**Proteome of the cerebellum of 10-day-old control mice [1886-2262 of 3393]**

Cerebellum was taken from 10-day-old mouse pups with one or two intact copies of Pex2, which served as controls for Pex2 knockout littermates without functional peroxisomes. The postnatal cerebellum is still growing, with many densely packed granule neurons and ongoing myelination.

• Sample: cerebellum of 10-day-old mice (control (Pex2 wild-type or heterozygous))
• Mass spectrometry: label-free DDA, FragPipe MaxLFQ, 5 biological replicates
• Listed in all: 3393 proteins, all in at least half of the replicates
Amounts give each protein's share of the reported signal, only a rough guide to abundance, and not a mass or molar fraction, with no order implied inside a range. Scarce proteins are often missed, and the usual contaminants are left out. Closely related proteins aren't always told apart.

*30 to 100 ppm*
{"gene name": "Aarsd1", "description": "Alanyl-tRNA editing protein Aarsd1"}
{"gene name": "Abcf2", "description": "ATP-binding cassette sub-family F member 2"}
{"gene name": "Acad8", "description": "Isobutyryl-CoA dehydrogenase, mitochondrial"}
{"gene name": "Acot9", "description": "Acyl-coenzyme A thioesterase 9, mitochondrial"}
{"gene name": "Acsl1", "description": "Long-chain-fatty-acid--CoA ligase 1"}
{"gene name": "Acsl3", "description": "Fatty acid CoA ligase Acsl3"}
{"gene name": "Adam22", "description": "Disintegrin and metalloproteinase domain-containing protein 22"}
{"gene name": "Adcyap1r1", "description": "Pituitary adenylate cyclase-activating polypeptide type I receptor"}
{"gene name": "Adissp", "description": "Adipose-secreted signaling protein"}
{"gene name": "Afg3l2", "description": "Mitochondrial inner membrane m-AAA protease component AFG3L2"}
{"gene name": "Agap3", "description": "Arf-GAP with GTPase, ANK repeat and PH domain-containing protein 3"}
{"gene name": "Agfg1", "description": "Arf-GAP domain and FG repeat-containing protein 1"}
{"gene name": "Ago2", "description": "Protein argonaute-2"}
{"gene name": "Agpat1", "description": "1-acyl-sn-glycerol-3-phosphate acyltransferase alpha"}
{"gene name": "Aldh3a2", "description": "Aldehyde dehydrogenase family 3 member A2"}
{"gene name": "Aldh4a1", "description": "Delta-1-pyrroline-5-carboxylate dehydrogenase, mitochondrial"}
{"gene name": "Amz2", "description": "Archaemetzincin-2"}
{"gene name": "Ank1", "description": "Ankyrin-1"}
{"gene name": "Ap3m2", "description": "AP-3 complex subunit mu-2"}
{"gene name": "Ap3s1", "description": "AP-3 complex subunit sigma-1"}
{"gene name": "Apip", "description": "Methylthioribulose-1-phosphate dehydratase"}
{"gene name": "Aplp2", "description": "Amyloid beta precursor like protein 2"}
{"gene name": "Apool", "description": "MICOS complex subunit Mic27"}
{"gene name": "Arfgap2", "description": "ADP-ribosylation factor GTPase-activating protein 2"}
{"gene name": "Arhgap35", "description": "Rho GTPase-activating protein 35"}
{"gene name": "Arhgap5", "description": "Rho GTPase-activating protein 5"}
{"gene name": "Arhgef2", "description": "Rho guanine nucleotide exchange factor 2"}
{"gene name": "Arhgef33", "description": "Rho guanine nucleotide exchange factor 33"}
{"gene name": "Arl2", "description": "ADP-ribosylation factor-like protein 2"}
{"gene name": "Arrb1", "description": "Beta-arrestin-1"}
{"gene name": "Arxes1", "description": "Adipocyte-related X-chromosome expressed sequence 1"}
{"gene name": "Asns", "description": "Asparagine synthetase [glutamine-hydrolyzing]"}
{"gene name": "Atat1", "description": "Alpha-tubulin N-acetyltransferase 1"}
{"gene name": "Atl2", "description": "Atlastin-2"}
{"gene name": "Atp8a1", "description": "Phospholipid-transporting ATPase IA"}
{"gene name": "Atp9a", "description": "Probable phospholipid-transporting ATPase IIA"}
{"gene name": "Atxn2", "description": "Ataxin-2"}
{"gene name": "Auh", "description": "Methylglutaconyl-CoA hydratase, mitochondrial"}
{"gene name": "Bag1", "description": "BAG family molecular chaperone regulator 1"}
{"gene name": "Bag5", "description": "BAG family molecular chaperone regulator 5"}
{"gene name": "Bcap31", "description": "B-cell receptor-associated protein 31"}
{"gene name": "Bcl7a", "description": "B-cell CLL/lymphoma 7 protein family member A"}
{"gene name": "Bpgm", "description": "Bisphosphoglycerate mutase"}
{"gene name": "Brd3", "description": "Bromodomain-containing protein 3"}
{"gene name": "Bri3bp", "description": "BRI3-binding protein"}
{"gene name": "Brsk2", "description": "Serine/threonine-protein kinase BRSK2"}
{"gene name": "Btbd17", "description": "BTB/POZ domain-containing protein 17"}
{"gene name": "C3", "description": "Complement C3"}
{"gene name": "Cacna2d1", "description": "Voltage-dependent calcium channel subunit alpha-2/delta-1"}
{"gene name": "Cars1", "description": "Cysteine--tRNA ligase, cytoplasmic"}
{"gene name": "Caskin1", "description": "Caskin-1"}
{"gene name": "Cbr4", "description": "3-oxoacyl-[acyl-carrier-protein] reductase"}
{"gene name": "Cbs", "description": "Cystathionine beta-synthase"}
{"gene name": "Ccdc47", "description": "PAT complex subunit CCDC47"}
{"gene name": "Ccdc6", "description": "Coiled-coil domain-containing protein 6"}
{"gene name": "Cdc23", "description": "Cell division cycle protein 23 homolog"}
{"gene name": "Cdc42bpb", "description": "Serine/threonine-protein kinase MRCK beta"}
{"gene name": "Cdc42ep4", "description": "Cdc42 effector protein 4"}
{"gene name": "Cdh13", "description": "Cadherin-13"}
{"gene name": "Cers1", "description": "Ceramide synthase 1"}
{"gene name": "Ces1c", "description": "Carboxylesterase 1C"}
{"gene name": "Cfap20", "description": "Cilia- and flagella-associated protein 20"}
{"gene name": "Cggbp1", "description": "CGG triplet repeat-binding protein 1"}
{"gene name": "Chd7", "description": "Chromodomain-helicase-DNA-binding protein 7"}
{"gene name": "Chmp6", "description": "Charged multivesicular body protein 6"}
{"gene name": "Cisd2", "description": "CDGSH iron-sulfur domain-containing protein 2"}
{"gene name": "Col1a1", "description": "Collagen alpha-1(I) chain"}
{"gene name": "Cops4", "description": "COP9 signalosome complex subunit 4"}
{"gene name": "Cops7a", "description": "COP9 signalosome complex subunit 7a"}
{"gene name": "Cpne2", "description": "Copine-2"}
{"gene name": "Cpne3", "description": "Copine-3"}
{"gene name": "Cryzl1", "description": "Quinone oxidoreductase-like protein 1"}
{"gene name": "Csk", "description": "Tyrosine-protein kinase CSK"}
{"gene name": "Csnk1d", "description": "Casein kinase I isoform delta"}
{"gene name": "Csnk2a2", "description": "Casein kinase II subunit alpha'"}
{"gene name": "Ctnnbl1", "description": "Beta-catenin-like protein 1"}
{"gene name": "Cul5", "description": "Cullin-5"}
{"gene name": "Cyfip1", "description": "Cytoplasmic FMR1-interacting protein 1"}
{"gene name": "Cygb", "description": "Cytoglobin"}
{"gene name": "Dag1", "description": "Dystroglycan 1"}
{"gene name": "Dbt", "description": "Lipoamide acyltransferase component of branched-chain alpha-keto acid dehydrogenase complex, mitochondrial"}
{"gene name": "Dcun1d1", "description": "DCN1-like protein 1"}
{"gene name": "Ddi2", "description": "Protein DDI1 homolog 2"}
{"gene name": "Dhx36", "description": "ATP-dependent DNA/RNA helicase DHX36"}
{"gene name": "Dnajc7", "description": "DnaJ homolog subfamily C member 7"}
{"gene name": "Dnajc9", "description": "DnaJ homolog subfamily C member 9"}
{"gene name": "Dner", "description": "Delta and Notch-like epidermal growth factor-related receptor"}
{"gene name": "Dnmt1", "description": "DNA (cytosine-5)-methyltransferase 1"}
{"gene name": "Dnph1", "description": "5-hydroxymethyl-dUMP N-hydrolase"}
{"gene name": "Dock11", "description": "Dedicator of cytokinesis protein 11"}
{"gene name": "Dpf2", "description": "Zinc finger protein ubi-d4"}
{"gene name": "Dtd1", "description": "D-aminoacyl-tRNA deacylase 1"}
{"gene name": "Dusp3", "description": "Dual specificity protein phosphatase 3"}
{"gene name": "Dync1i1", "description": "Cytoplasmic dynein 1 intermediate chain 1"}
{"gene name": "Echdc1", "description": "Ethylmalonyl-CoA decarboxylase"}
{"gene name": "Egfr", "description": "Epidermal growth factor receptor"}
{"gene name": "Ehd3", "description": "EH domain-containing protein 3"}
{"gene name": "Eif3k", "description": "Eukaryotic translation initiation factor 3 subunit K"}
{"gene name": "Elmo2", "description": "Engulfment and cell motility protein 2"}
{"gene name": "Elp2", "description": "Elongator complex protein 2"}
{"gene name": "Emc3", "description": "ER membrane protein complex subunit 3"}
{"gene name": "Eml4", "description": "Echinoderm microtubule-associated protein-like 4"}
{"gene name": "Enoph1", "description": "Enolase-phosphatase E1"}
{"gene name": "Epn1", "description": "Epsin-1"}
{"gene name": "Eps15", "description": "Epidermal growth factor receptor substrate 15"}
{"gene name": "Eps15l1", "description": "Epidermal growth factor receptor substrate 15-like 1"}
{"gene name": "Erg28", "description": "Ergosterol biosynthetic protein 28 homolog"}
{"gene name": "Evl", "description": "Ena/VASP-like protein"}
{"gene name": "Extl2", "description": "Exostosin-like 2"}
{"gene name": "Faf1", "description": "FAS-associated factor 1"}
{"gene name": "Faf2", "description": "FAS-associated factor 2"}
{"gene name": "Fah", "description": "Fumarylacetoacetase"}
{"gene name": "Fahd2a", "description": "Oxaloacetate tautomerase Fahd2a, mitochondrial"}
{"gene name": "FAM120A", "description": "Constitutive coactivator of PPAR-gamma-like protein 1"}
{"gene name": "Fam120c", "description": "Constitutive coactivator of PPAR-gamma-like protein 2"}
{"gene name": "Fbxo22", "description": "F-box only protein 22"}
{"gene name": "Fgb", "description": "Fibrinogen beta chain"}
{"gene name": "Fip1l1", "description": "Pre-mRNA 3'-end-processing factor FIP1"}
{"gene name": "Fn3krp", "description": "Ketosamine-3-kinase"}
{"gene name": "Fnbp1", "description": "Formin-binding protein 1"}
{"gene name": "Fsd1", "description": "Fibronectin type III and SPRY domain-containing protein 1"}
{"gene name": "Fut8", "description": "Alpha-(1,6)-fucosyltransferase"}
{"gene name": "Fyttd1", "description": "UAP56-interacting factor"}
{"gene name": "Gab1", "description": "GRB2-associated-binding protein 1"}
{"gene name": "Gad1", "description": "Glutamate decarboxylase 1"}
{"gene name": "Gapvd1", "description": "GTPase-activating protein and VPS9 domain-containing protein 1"}
{"gene name": "Gar1", "description": "H/ACA ribonucleoprotein complex subunit 1"}
{"gene name": "Gatd1", "description": "Glutamine amidotransferase-like class 1 domain-containing protein 1"}
{"gene name": "Gatm", "description": "Glycine amidinotransferase, mitochondrial"}
{"gene name": "Get4", "description": "Golgi to ER traffic protein 4 homolog"}
{"gene name": "Ggt7", "description": "Glutathione hydrolase 7"}
{"gene name": "Git1", "description": "ARF GTPase-activating protein GIT1"}
{"gene name": "Gk", "description": "Glycerol kinase"}
{"gene name": "Glrx", "description": "Glutaredoxin-1"}
{"gene name": "Gmppb", "description": "Mannose-1-phosphate guanylyltransferase catalytic subunit beta"}
{"gene name": "Gnb5", "description": "Guanine nucleotide-binding protein subunit beta-5"}
{"gene name": "Golga3", "description": "Golgin subfamily A member 3"}
{"gene name": "Gopc", "description": "Golgi-associated PDZ and coiled-coil motif-containing protein"}
{"gene name": "Gorasp2", "description": "Golgi reassembly-stacking protein 2"}
{"gene name": "Gpd1", "description": "Glycerol-3-phosphate dehydrogenase [NAD(+)], cytoplasmic"}
{"gene name": "Grid2ip", "description": "Delphilin"}
{"gene name": "Grm1", "description": "Metabotropic glutamate receptor 1"}
{"gene name": "Gsk3a", "description": "Glycogen synthase kinase-3 alpha"}
{"gene name": "Gyg1", "description": "Glycogenin-1"}
{"gene name": "Hdac6", "description": "Protein deacetylase HDAC6"}
{"gene name": "Hebp1", "description": "Heme-binding protein 1"}
{"gene name": "Hibadh", "description": "3-hydroxyisobutyrate dehydrogenase, mitochondrial"}
{"gene name": "Hm13", "description": "Signal peptide peptidase"}
{"gene name": "Hmgcs2", "description": "Hydroxymethylglutaryl-CoA synthase, mitochondrial"}
{"gene name": "Hook3", "description": "Protein Hook homolog 3"}
{"gene name": "Hspa1b", "description": "Heat shock 70 kDa protein 1B"}
{"gene name": "Iars2", "description": "Isoleucine--tRNA ligase, mitochondrial"}
{"gene name": "Icmt", "description": "Protein-S-isoprenylcysteine O-methyltransferase"}
{"gene name": "Ighg1", "description": "Ig gamma-1 chain C region secreted form"}
{"gene name": "Ik", "description": "Protein Red"}
{"gene name": "Ilk", "description": "Scaffold protein ILK"}
{"gene name": "Ilkap", "description": "Integrin-linked kinase-associated serine/threonine phosphatase 2C"}
{"gene name": "Ipo4", "description": "Importin-4"}
{"gene name": "Iqgap1", "description": "Ras GTPase-activating-like protein IQGAP1"}
{"gene name": "Iqsec1", "description": "IQ motif and SEC7 domain-containing protein 1"}
{"gene name": "Ist1", "description": "IST1 homolog"}
{"gene name": "Isyna1", "description": "Inositol-3-phosphate synthase 1"}
{"gene name": "Itih3", "description": "Inter-alpha-trypsin inhibitor heavy chain H3"}
{"gene name": "Jpt2", "description": "Jupiter microtubule associated homolog 2"}
{"gene name": "Kif21a", "description": "Kinesin-like protein KIF21A"}
{"gene name": "Kif3c", "description": "Kinesin-like protein KIF3C"}
{"gene name": "Kifbp", "description": "KIF-binding protein"}
{"gene name": "Kpna4", "description": "Importin subunit alpha-3"}
{"gene name": "Lamp2", "description": "Lysosome-associated membrane glycoprotein 2"}
{"gene name": "Larp7", "description": "La-related protein 7"}
{"gene name": "Lgalsl", "description": "Galectin-related protein"}
{"gene name": "Limch1", "description": "LIM and calponin homology domains-containing protein 1"}
{"gene name": "Lpgat1", "description": "Acyl-CoA:lysophosphatidylglycerol acyltransferase 1"}
{"gene name": "Lrrc4b", "description": "Leucine-rich repeat-containing protein 4B"}
{"gene name": "Luc7l", "description": "Putative RNA-binding protein Luc7-like 1"}
{"gene name": "Lztfl1", "description": "Leucine zipper transcription factor-like protein 1"}
{"gene name": "M6pr", "description": "Cation-dependent mannose-6-phosphate receptor"}
{"gene name": "Maged1", "description": "Melanoma-associated antigen D1"}
{"gene name": "Map1s", "description": "Microtubule-associated protein 1S"}
{"gene name": "Map2k2", "description": "Dual specificity mitogen-activated protein kinase kinase 2"}
{"gene name": "Map7d1", "description": "MAP7 domain-containing protein 1"}
{"gene name": "Mapk8ip3", "description": "C-Jun-amino-terminal kinase-interacting protein 3"}
{"gene name": "Mcam", "description": "Cell surface glycoprotein MUC18"}
{"gene name": "Mccc2", "description": "Methylcrotonoyl-CoA carboxylase beta chain, mitochondrial"}
{"gene name": "Me3", "description": "NADP-dependent malic enzyme, mitochondrial"}
{"gene name": "Mfap1a", "description": "Microfibrillar-associated protein 1A"}
{"gene name": "Mob1b", "description": "MOB kinase activator 1B"}
{"gene name": "Mog", "description": "Myelin-oligodendrocyte glycoprotein"}
{"gene name": "Mogs", "description": "Mannosyl-oligosaccharide glucosidase"}
{"gene name": "Mras", "description": "Ras-related protein M-Ras"}
{"gene name": "Msi1", "description": "RNA-binding protein Musashi homolog 1"}
{"gene name": "Mthfd1l", "description": "Monofunctional C1-tetrahydrofolate synthase, mitochondrial"}
{"gene name": "Myo1b", "description": "Unconventional myosin-Ib"}
{"gene name": "Naa10", "description": "N-alpha-acetyltransferase 10"}
{"gene name": "Naa50", "description": "N-alpha-acetyltransferase 50"}
{"gene name": "Ncam2", "description": "Neural cell adhesion molecule 2"}
{"gene name": "Ncln", "description": "BOS complex subunit NCLN"}
{"gene name": "Ncor1", "description": "Nuclear receptor corepressor 1"}
{"gene name": "Ncstn", "description": "Nicastrin"}
{"gene name": "Nectin1", "description": "Nectin-1"}
{"gene name": "Nedd4l", "description": "E3 ubiquitin-protein ligase NEDD4-like"}
{"gene name": "Nek9", "description": "Serine/threonine-protein kinase Nek9"}
{"gene name": "Neo1", "description": "Neogenin"}
{"gene name": "Nfyc", "description": "Nuclear transcription factor Y subunit gamma"}
{"gene name": "Nolc1", "description": "Nucleolar and coiled-body phosphoprotein 1"}
{"gene name": "Nova1", "description": "RNA-binding protein Nova-1"}
{"gene name": "Nrf1", "description": "Nuclear respiratory factor 1"}
{"gene name": "Nsun2", "description": "RNA cytosine C(5)-methyltransferase NSUN2"}
{"gene name": "Nt5c3b", "description": "7-methylguanosine phosphate-specific 5'-nucleotidase"}
{"gene name": "Nt5dc3", "description": "5'-nucleotidase domain-containing protein 3"}
{"gene name": "Nucks1", "description": "Nuclear ubiquitous casein and cyclin-dependent kinase substrate 1"}
{"gene name": "Nudt16l1", "description": "Tudor-interacting repair regulator protein"}
{"gene name": "Nup155", "description": "Nuclear pore complex protein Nup155"}
{"gene name": "Olfm1", "description": "Noelin"}
{"gene name": "Osbp", "description": "Oxysterol-binding protein 1"}
{"gene name": "Osbpl8", "description": "Oxysterol-binding protein-related protein 8"}
{"gene name": "Pakap", "description": "PALM2-AKAP2 fusion protein"}
{"gene name": "Pals2", "description": "Protein PALS2"}
{"gene name": "Pcca", "description": "Propionyl-CoA carboxylase alpha chain, mitochondrial"}
{"gene name": "Pcmt1", "description": "Protein-L-isoaspartate(D-aspartate) O-methyltransferase"}
{"gene name": "Pcyt1a", "description": "Choline-phosphate cytidylyltransferase A"}
{"gene name": "Pdcd6ip", "description": "Programmed cell death 6-interacting protein"}
{"gene name": "Pde12", "description": "2',5'-phosphodiesterase 12"}
{"gene name": "Pds5a", "description": "Sister chromatid cohesion protein PDS5 homolog A"}
{"gene name": "Pgap1", "description": "GPI inositol-deacylase"}
{"gene name": "Phc2", "description": "Polyhomeotic-like protein 2"}
{"gene name": "Phf5a", "description": "PHD finger-like domain-containing protein 5A"}
{"gene name": "Phf6", "description": "PHD finger protein 6"}
{"gene name": "Pigs", "description": "GPI-anchor transamidase component PIGS"}
{"gene name": "Pitrm1", "description": "Presequence protease, mitochondrial"}
{"gene name": "Plcxd3", "description": "PI-PLC X domain-containing protein 3"}
{"gene name": "Pld3", "description": "5'-3' exonuclease PLD3"}
{"gene name": "Plppr3", "description": "Phospholipid phosphatase-related protein type 3"}
{"gene name": "Pmm2", "description": "Phosphomannomutase 2"}
{"gene name": "Pmpcb", "description": "Mitochondrial-processing peptidase subunit beta"}
{"gene name": "Polr2a", "description": "DNA-directed RNA polymerase II subunit RPB1"}
{"gene name": "Polr2h", "description": "DNA-directed RNA polymerases I, II, and III subunit RPABC3"}
{"gene name": "Ppa2", "description": "Inorganic pyrophosphatase 2, mitochondrial"}
{"gene name": "Ppfia2", "description": "Liprin-alpha-2"}
{"gene name": "Ppih", "description": "Peptidyl-prolyl cis-trans isomerase H"}
{"gene name": "Ppm1b", "description": "Protein phosphatase 1B"}
{"gene name": "Ppp1r11", "description": "E3 ubiquitin-protein ligase PPP1R11"}
{"gene name": "Ppp1r8", "description": "Nuclear inhibitor of protein phosphatase 1"}
{"gene name": "Ppp2r5b", "description": "Serine/threonine-protein phosphatase 2A 56 kDa regulatory subunit beta isoform"}
{"gene name": "Ppp6c", "description": "Serine/threonine-protein phosphatase 6 catalytic subunit"}
{"gene name": "Ppp6r3", "description": "Serine/threonine-protein phosphatase 6 regulatory subunit 3"}
{"gene name": "Ppt1", "description": "Palmitoyl-protein thioesterase 1"}
{"gene name": "Prepl", "description": "Prolyl endopeptidase-like"}
{"gene name": "Prpf31", "description": "U4/U6 small nuclear ribonucleoprotein Prp31"}
{"gene name": "Prpf4", "description": "U4/U6 small nuclear ribonucleoprotein Prp4"}
{"gene name": "Prpf6", "description": "Pre-mRNA-processing factor 6"}
{"gene name": "Prrc1", "description": "Protein PRRC1"}
{"gene name": "Prrc2a", "description": "Protein PRRC2A"}
{"gene name": "Prrc2c", "description": "Protein PRRC2C"}
{"gene name": "Prune1", "description": "Exopolyphosphatase PRUNE1"}
{"gene name": "Ptk7", "description": "Inactive tyrosine-protein kinase 7"}
{"gene name": "Ptpn1", "description": "Tyrosine-protein phosphatase non-receptor type 1"}
{"gene name": "Ptpn23", "description": "Tyrosine-protein phosphatase non-receptor type 23"}
{"gene name": "Ptprs", "description": "Receptor-type tyrosine-protein phosphatase S"}
{"gene name": "Ptrh2", "description": "Peptidyl-tRNA hydrolase 2, mitochondrial"}
{"gene name": "Pym1", "description": "Partner of Y14 and mago"}
{"gene name": "Rab5b", "description": "Ras-related protein Rab-5B"}
{"gene name": "Rab8b", "description": "Ras-related protein Rab-8B"}
{"gene name": "Rabep1", "description": "Rab GTPase-binding effector protein 1"}
{"gene name": "Raf1", "description": "RAF proto-oncogene serine/threonine-protein kinase"}
{"gene name": "Ranbp2", "description": "E3 SUMO-protein ligase RanBP2"}
{"gene name": "Rasa3", "description": "Ras GTPase-activating protein 3"}
{"gene name": "Rbm17", "description": "Splicing factor 45"}
{"gene name": "Rbm22", "description": "Pre-mRNA-splicing factor RBM22"}
{"gene name": "Rgs7", "description": "Regulator of G-protein signaling 7"}
{"gene name": "Rims1", "description": "Regulating synaptic membrane exocytosis protein 1"}
{"gene name": "Rmdn3", "description": "Regulator of microtubule dynamics protein 3"}
{"gene name": "Rnf2", "description": "E3 ubiquitin-protein ligase RING2"}
{"gene name": "Rnf214", "description": "RING finger protein 214"}
{"gene name": "Rock2", "description": "Rho-associated protein kinase 2"}
{"gene name": "Rraga", "description": "Ras-related GTP-binding protein A"}
{"gene name": "Sacm1l", "description": "Phosphatidylinositol-3-phosphatase SAC1"}
{"gene name": "Samhd1", "description": "Deoxynucleoside triphosphate triphosphohydrolase SAMHD1"}
{"gene name": "Sart1", "description": "U4/U6.U5 tri-snRNP-associated protein 1"}
{"gene name": "Sbds", "description": "Ribosome maturation protein SBDS"}
{"gene name": "Sbf1", "description": "Myotubularin-related protein 5"}
{"gene name": "Scai", "description": "Protein SCAI"}
{"gene name": "Scamp3", "description": "Secretory carrier-associated membrane protein 3"}
{"gene name": "Scarb2", "description": "Lysosome membrane protein 2"}
{"gene name": "Scfd1", "description": "Sec1 family domain-containing protein 1"}
{"gene name": "Sec13", "description": "Protein SEC13 homolog"}
{"gene name": "Sec61g", "description": "Protein transport protein Sec61 subunit gamma"}
{"gene name": "Sec62", "description": "Translocation protein SEC62"}
{"gene name": "Sel1l", "description": "Protein sel-1 homolog 1"}
{"gene name": "Selenbp1", "description": "Methanethiol oxidase"}
{"gene name": "Serpina1a", "description": "Alpha-1-antitrypsin 1-1"}
{"gene name": "Setd7", "description": "Histone-lysine N-methyltransferase SETD7"}
{"gene name": "Sgip1", "description": "SH3-containing GRB2-like protein 3-interacting protein 1"}
{"gene name": "Sgta", "description": "Small glutamine-rich tetratricopeptide repeat-containing protein alpha"}
{"gene name": "Sh3glb1", "description": "Endophilin-B1"}
{"gene name": "Skic8", "description": "Superkiller complex protein 8"}
{"gene name": "Slc17a7", "description": "Vesicular glutamate transporter 1"}
{"gene name": "Slc25a20", "description": "Mitochondrial carnitine/acylcarnitine carrier protein"}
{"gene name": "Slc27a4", "description": "Long-chain fatty acid transport protein 4"}
{"gene name": "Slc4a10", "description": "Sodium-driven chloride bicarbonate exchanger"}
{"gene name": "Slc7a1", "description": "High affinity cationic amino acid transporter 1"}
{"gene name": "Slc8a1", "description": "Sodium/calcium exchanger 1"}
{"gene name": "Slc8a2", "description": "Sodium/calcium exchanger 2"}
{"gene name": "Smap", "description": "Small acidic protein"}
{"gene name": "Smarca2", "description": "SWI/SNF-related matrix-associated actin-dependent regulator of chromatin subfamily A member 2"}
{"gene name": "Smc2", "description": "Structural maintenance of chromosomes protein 2"}
{"gene name": "Smchd1", "description": "Structural maintenance of chromosomes flexible hinge domain-containing protein 1"}
{"gene name": "Smpd3", "description": "Sphingomyelin phosphodiesterase 3"}
{"gene name": "Snta1", "description": "Alpha-1-syntrophin"}
{"gene name": "Snx1", "description": "Sorting nexin-1"}
{"gene name": "Snx5", "description": "Sorting nexin-5"}
{"gene name": "Sorbs1", "description": "Sorbin and SH3 domain-containing protein 1"}
{"gene name": "Spag7", "description": "Sperm-associated antigen 7"}
{"gene name": "Sparc", "description": "SPARC"}
{"gene name": "Spin1", "description": "Spindlin-1"}
{"gene name": "Spon1", "description": "Spondin-1"}
{"gene name": "Spr", "description": "Sepiapterin reductase"}
{"gene name": "Srgap3", "description": "SLIT-ROBO Rho GTPase-activating protein 3"}
{"gene name": "Srp68", "description": "Signal recognition particle subunit SRP68"}
{"gene name": "Srprb", "description": "Signal recognition particle receptor subunit beta"}
{"gene name": "Ssbp1", "description": "Single-stranded DNA-binding protein, mitochondrial"}
{"gene name": "Ssu72", "description": "RNA polymerase II subunit A C-terminal domain phosphatase SSU72"}
{"gene name": "Stag2", "description": "Cohesin subunit SA-2"}
{"gene name": "Stk24", "description": "Serine/threonine-protein kinase 24"}
{"gene name": "Stoml2", "description": "Stomatin-like protein 2, mitochondrial"}
{"gene name": "Strn", "description": "Striatin"}
{"gene name": "Supt5h", "description": "Transcription elongation factor SPT5"}
{"gene name": "Tagln2", "description": "Transgelin-2"}
{"gene name": "Tbc1d15", "description": "TBC1 domain family member 15"}
{"gene name": "Tbcd", "description": "Tubulin-specific chaperone D"}
{"gene name": "Tecpr1", "description": "Tectonin beta-propeller repeat-containing protein 1"}
{"gene name": "Tfam", "description": "Transcription factor A, mitochondrial"}
{"gene name": "Timm23", "description": "Mitochondrial import inner membrane translocase subunit Tim23"}
{"gene name": "Timm44", "description": "Mitochondrial import inner membrane translocase subunit TIM44"}
{"gene name": "Tiprl", "description": "TIP41-like protein"}
{"gene name": "Tjp2", "description": "Tight junction protein 2"}
{"gene name": "Tle3", "description": "Transducin-like enhancer protein 3"}
{"gene name": "Tln2", "description": "Talin-2"}
{"gene name": "Tm9sf4", "description": "Transmembrane 9 superfamily member 4"}
{"gene name": "Tmem11", "description": "Transmembrane protein 11, mitochondrial"}
{"gene name": "Tmem43", "description": "Transmembrane protein 43"}
{"gene name": "Tmem65", "description": "Transmembrane protein 65"}
{"gene name": "Tmem87a", "description": "Transmembrane protein 87A"}
{"gene name": "Tmpo", "description": "Lamina-associated polypeptide 2, isoforms alpha/zeta"}
{"gene name": "Tollip", "description": "Toll-interacting protein"}
{"gene name": "Tom1l2", "description": "TOM1-like protein 2"}
{"gene name": "Tomm22", "description": "Mitochondrial import receptor subunit TOM22 homolog"}
{"gene name": "Tpmt", "description": "Thiopurine S-methyltransferase"}
{"gene name": "Tsfm", "description": "Elongation factor Ts, mitochondrial"}
{"gene name": "Ttll12", "description": "Tubulin--tyrosine ligase-like protein 12"}
{"gene name": "Ttyh1", "description": "Protein tweety homolog 1"}
{"gene name": "Tusc3", "description": "Dolichyl-diphosphooligosaccharide--protein glycosyltransferase subunit TUSC3"}
{"gene name": "Twf2", "description": "Twinfilin-2"}
{"gene name": "Uba3", "description": "NEDD8-activating enzyme E1 catalytic subunit"}
{"gene name": "Uba6", "description": "Ubiquitin-like modifier-activating enzyme 6"}
{"gene name": "Ube4b", "description": "Ubiquitin conjugation factor E4 B"}
{"gene name": "Ubqln2", "description": "Ubiquilin-2"}
{"gene name": "Ubr4", "description": "E3 ubiquitin-protein ligase UBR4"}
{"gene name": "Ubxn7", "description": "UBX domain-containing protein 7"}
{"gene name": "Uchl3", "description": "Ubiquitin carboxyl-terminal hydrolase isozyme L3"}
{"gene name": "Ufc1", "description": "Ubiquitin-fold modifier-conjugating enzyme 1"}
{"gene name": "Unc5c", "description": "Netrin receptor UNC5C"}
{"gene name": "Usp10", "description": "Ubiquitin carboxyl-terminal hydrolase 10"}
{"gene name": "Usp4", "description": "Ubiquitin carboxyl-terminal hydrolase 4"}
{"gene name": "Vps36", "description": "Vacuolar protein-sorting-associated protein 36"}
{"gene name": "Vta1", "description": "Vacuolar protein sorting-associated protein VTA1 homolog"}
{"gene name": "Washc2", "description": "WASH complex subunit 2"}
{"gene name": "Wdr13", "description": "WD repeat-containing protein 13"}
{"gene name": "Wdr47", "description": "WD repeat-containing protein 47"}
{"gene name": "Xpo7", "description": "Exportin-7"}
{"gene name": "Ylpm1", "description": "YLP motif-containing protein 1"}
{"gene name": "Ythdf3", "description": "YTH domain-containing family protein 3"}
{"gene name": "Zc3h18", "description": "Zinc finger CCCH domain-containing protein 18"}
{"gene name": "Zic1", "description": "Zinc finger protein ZIC 1"}
{"gene name": "Zic2", "description": "Zinc finger protein ZIC 2"}
{"gene name": "Znf512", "description": "Zinc finger protein 512"}
{"gene name": "Zyg11b", "description": "Protein zyg-11 homolog B"}